**Polr1G (GM15303p), Drosophila melanogaster [Q9V493]**

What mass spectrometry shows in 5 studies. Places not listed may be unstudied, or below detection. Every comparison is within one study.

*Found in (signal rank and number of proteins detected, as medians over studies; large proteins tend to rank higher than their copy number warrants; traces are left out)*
  larva [rank 2000 of 5000 (1 study)]
  prepupa [rank 2400 of 6900 (1 study)]
  S2R+ cells [rank 2700 of 4200 (1 study)]

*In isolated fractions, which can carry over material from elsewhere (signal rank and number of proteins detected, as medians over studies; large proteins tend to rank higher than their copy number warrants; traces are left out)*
  Kc167 cells, nucleus [rank 480 of 3600 (1 study)]

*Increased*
  dissected guts of adult female Drosophila melanogaster; P. entomophila infection (16 h) vs uninfected: 1.5× (n=5)

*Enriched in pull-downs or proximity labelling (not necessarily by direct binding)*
  nucleic acid affinity pull-downs from lysates of Drosophila melanogaster S2 cells; double-stranded ISD vs single-stranded ISD DNA: 5.4× (n=3)